Homo sapiens Protein cereblon (CRBN) (entries 1 to 156 of 313)

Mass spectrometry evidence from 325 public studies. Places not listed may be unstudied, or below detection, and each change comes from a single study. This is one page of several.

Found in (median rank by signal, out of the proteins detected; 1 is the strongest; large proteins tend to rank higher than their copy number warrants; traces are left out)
- RCC4 cells; #930 of 6300 (1 study)
- frontal cortex; #1500 of 5100 (2 studies, 1300 to 1600)
- iPSC-derived neural cells; #2100 of 8300 (1 study)
- adipose tissue mast cells; #1200 of 3000 (1 study)
- skin mast cells; #1300 of 2900 (1 study)
- CD34+ hematopoietic stem/progenitor cells; #2100 of 7000 (1 study)
- cerebral organoids; #2200 of 7200 (4 studies, 1600 to 3600)
- medulloblastoma tumor; #2400 of 8300 (1 study)
- mobilized peripheral blood CD34+ cells; #2400 of 8300 (1 study)
- entorhinal cortex; #2000 of 4800 (1 study)
- SCaBER cells; #2100 of 5400 (1 study)
- brainstem; #1900 of 4000 (1 study)
- cerebellum; #1700 of 3300 (1 study)
- iPSC-derived neurons; #2600 of 7500 (4 studies, 2300 to 3000)
- perirhinal cortex; #2100 of 4900 (1 study)
- skeletal muscle; #2100 of 4700 (3 studies, 1700 to 3500)
- iPSC-derived neuronal cells; #2700 of 7600 (1 study)
- H1299 cells; #2700 of 7500 (2 studies, 610 to 4800)
- mesangial cells; #2600 of 6800 (1 study)
- medulloblastoma; #2800 of 7700 (2 studies, 2300 to 3300)
- OVCAR-8 cells; #2600 of 6600 (1 study)
- differentiated neural progenitor cells; #2500 of 5900 (1 study)
- premotor cortex; #2000 of 3700 (1 study)
- CA1 region of hippocampus; #2400 of 5300 (1 study)
- neural stem cells; #3100 of 8400 (2 studies, 2000 to 4100)
- iPSC-derived dopaminergic neurons; #3200 of 8800 (1 study)
- MIA PaCa-2 cells; #2700 of 6500 (2 studies, 1400 to 4100)
- iPSC-derived macrophages; #2900 of 7200 (2 studies, 2500 to 3300)
- leukemic stem/progenitor cells; #3000 of 7800 (1 study)
- HFFF2 cells; #2800 of 6700 (1 study)
- LM2 cells; #3000 of 7400 (1 study)
- Merkel cell carcinoma xenograft tumor (Homo sapiens with Mus musculus); #3700 of 11000 (1 study)
- prefrontal cortex; #3300 of 8500 (1 study)
- myocardium; #2800 of 6000 (1 study)
- OPM-2 cells; #3200 of 8100 (1 study)
- memory T cells; #2700 of 5500 (1 study)
- induced neurons; #3200 of 7600 (3 studies, 2300 to 5000)
- mammary xenograft tumor (Homo sapiens with Mus musculus); #3300 of 8100 (1 study)
- aortic endothelial cells; #3400 of 8600 (1 study)
- RKO cells; #3100 of 7000 (1 study)
- white matter; #2600 of 5200 (2 studies, 2200 to 3100)
- midbrain organoids; #2900 of 6300 (1 study)
- Flp-In 293 cells; #3200 of 7700 (1 study)
- HUVEC; #3400 of 8500 (3 studies, 3300 to 3600)
- MV4-11 cells; #3100 of 6900 (2 studies, 1000 to 5100)
- lung endothelial cells; #3400 of 8500 (1 study)
- LS174T cells; #2900 of 6000 (1 study)
- dermal fibroblasts; #3100 of 7100 (2 studies, 3100 to 3200)
- SUM159PT cells; #3000 of 6400 (1 study)
- LP-1 cells; #3400 of 8100 (1 study)
- iPSC-derived cortical neurons; #2800 of 5500 (2 studies, 2400 to 3200)
- soleus muscle; #2900 of 5800 (1 study)
- melanoma cells; #3300 of 7400 (1 study)
- cardiac endothelial cells; #3500 of 8400 (1 study)
- cortical organoids; #2800 of 5400 (2 studies)
- T47D cells; #2900 of 5700 (2 studies, 2100 to 3700)
- cultured breast cell line; #3200 of 6900 (1 study)
- telencephalic organoids; #3000 of 5900 (1 study)
- blood platelets; #2500 of 4100 (1 study)
- left ventricle; #3100 of 6200 (3 studies, 2600 to 3200)
- substantia nigra; #2800 of 5200 (1 study)
- JJN-3 cells; #3600 of 8400 (1 study)
- CD4+CCR6+ T cells; #2800 of 5000 (1 study)
- lentoid bodies; #3700 of 8700 (1 study)
- brain endothelial cells; #3700 of 8500 (1 study)
- cerebral cortex; #3000 of 5600 (3 studies, 1900 to 3000)
- HEK293T cells; #3400 of 7200 (17 studies, middle half 2900 to 4100)
- blood neutrophils; #2700 of 4500 (2 studies, 2200 to 3100)
- iPSC-derived midbrain dopaminergic neurons; #3300 of 6800 (2 studies, 3100 to 3500)
- naive T cells; #2900 of 5400 (1 study)
- hippocampus; #2800 of 4700 (2 studies, 2700 to 2800)
- blood outgrowth endothelial cells; #3700 of 8300 (1 study)
- lung microvascular endothelial cells; #2700 of 4600 (1 study)
- lung; #4000 of 9800 (2 studies, 3000 to 5000)
- liver endothelial cells; #3700 of 8400 (1 study)
- BT-474 cells; #3200 of 6100 (3 studies, 2300 to 3900)
- synovial membrane; #3400 of 7000 (1 study)
- kidney endothelial cells; #3800 of 8500 (1 study)
- NALM-6 cells; #3700 of 8100 (1 study)
- ARPE-19 cells; #3800 of 8300 (1 study)
- occipital cortex; #2600 of 3800 (1 study)
- kidney tubular epithelial cells; #4000 of 9200 (1 study)
- endothelial colony forming cells; #3800 of 8300 (1 study)
- T cells; #3100 of 5400 (1 study)
- sperm; #3000 of 5000 (3 studies, 2500 to 3100)
- embryoid bodies; #3600 of 7200 (1 study)
- EA.hy926 cells; #3800 of 7900 (2 studies, 2500 to 5200)
- liver metastasis; #3600 of 7000 (1 study)
- glioblastoma cells; #4000 of 8700 (2 studies, 3700 to 4400)
- NB1 cells; #3900 of 8300 (2 studies, 3800 to 4100)
- germinal vesicle oocytes; #3400 of 6000 (1 study)
- mesenchymal stem cells; #3800 of 7500 (1 study)
- AML cells; #3300 of 5800 (2 studies, 3000 to 3700)
- double-positive cells; #3300 of 5800 (1 study)
- NCI-H929 cells; #4100 of 8500 (1 study)
- interventricular septum; #3300 of 5400 (1 study)
- DLD-1 cells; #4200 of 8900 (3 studies, 1600 to 4500)
- SET-2 cells; #3400 of 5900 (1 study)
- K562 cells; #3800 of 7300 (7 studies, 2600 to 4700)
- skin-derived mast cells; #2800 of 4100 (1 study)
- HEK293 cells; #3800 of 7200 (18 studies, middle half 3300 to 4200)
- colorectal tumor; #4000 of 8000 (2 studies, 3300 to 4700)
- PC-3 cells; #3900 of 7500 (4 studies, 3000 to 5200)
- KG-1a cells; #3500 of 6000 (1 study)
- U937 cells; #3900 of 7300 (1 study)
- neurons; #3500 of 5800 (1 study)
- synovial fibroblasts; #3500 of 6000 (1 study)
- patient-derived tumoroids; #3700 of 6600 (1 study)
- KMS-34 cells; #3100 of 4700 (1 study)
- HEK293 Flp-In cells; #4200 of 8400 (1 study)
- hepatocytes; #3100 of 4500 (1 study)
- MM.1S cells; #3900 of 7000 (3 studies, 3300 to 4300)
- iPSC-derived cardiomyocytes; #3700 of 6500 (3 studies, 2600 to 4200)
- T-REx-293 cells; #3900 of 7100 (2 studies, 3200 to 4600)
- iPSC-derived microglia; #3800 of 6700 (2 studies, 3500 to 4100)
- neural progenitor cells; #4000 of 7300 (3 studies, 2800 to 4000)
- ovarian tumor; #4200 of 8100 (2 studies, 3700 to 4700)
- NT2-D1 cells; #3300 of 5000 (1 study)
- MEG-01 cells; #4000 of 7300 (2 studies)
- lymphoma cell lines; #4500 of 9100 (1 study)
- valve interstitial cells; #4100 of 7600 (1 study)
- iPSC-derived retinal pigment epithelium; #4100 of 7600 (1 study)
- hippocampal graft (Homo sapiens with Mus musculus); #4100 of 7600 (1 study)
- dentate gyrus; #3300 of 4900 (1 study)
- 293T cells; #4100 of 7600 (1 study)
- Huh7 cells; #4400 of 8700 (4 studies, 3900 to 5100)
- MDA-MB-231 cells; #4000 of 7000 (6 studies, 3400 to 5600)
- LGG275 astrocytoma cells; #3500 of 5300 (1 study)
- SH-SY5Y cells; #4400 of 8400 (6 studies, 3200 to 5400)
- 293T cells (Homo sapiens with Severe acute respiratory syndrome coronavirus 2); #4200 of 7600 (1 study)
- granulosa cells; #3600 of 5700 (1 study)
- peripheral blood mononuclear cells; #3800 of 6300 (3 studies, 3300 to 3900)
- iPSC-derived endothelial cells; #4000 of 6700 (1 study)
- pancreatic cancer cells; #4100 of 7000 (2 studies, 3000 to 5100)
- retinal pigment epithelium; #4100 of 7100 (1 study)
- 1321N1 cells; #5000 of 11000 (1 study)
- HepG2 cells; #4200 of 7500 (8 studies, middle half 3600 to 5000)
- 2-cell embryo; #3800 of 6100 (1 study)
- glioma stem cells; #4100 of 7000 (1 study)
- choroid plexus organoids; #3900 of 6300 (1 study)
- luminal progenitor cells; #3800 of 5800 (1 study)
- SW480 cells; #4600 of 8500 (2 studies, 4500 to 4600)
- skin organoid epidermis; #4200 of 7100 (1 study)
- kidney tubulointerstitium; #4100 of 6800 (1 study)
- HFFF-TERT fibroblasts (Homo sapiens with human cytomegalovirus); #4200 of 7300 (1 study)
- A549 cells; #4300 of 7300 (8 studies, middle half 3900 to 4700)
- organotypic epidermis; #4100 of 6700 (1 study)
- cervical squamous cell carcinoma cells; #4000 of 6300 (1 study)
- MCF7 cells; #4500 of 8000 (7 studies, 3200 to 5400)
- Jurkat cells; #4100 of 6800 (7 studies, 1600 to 5300)
- gingival fibroblasts (Homo sapiens with Human alphaherpesvirus 1); #3600 of 5200 (1 study)
- intestinal epithelial cell monolayers; #3700 of 5500 (1 study)
- lung tumor; #4100 of 6600 (2 studies, 3800 to 4400)
- CD8+ CAR-T cells; #4000 of 6400 (1 study)
- Huh7 cells (Homo sapiens with Severe acute respiratory syndrome coronavirus 2); #4400 of 7600 (1 study)
- right atrium; #3700 of 5300 (1 study)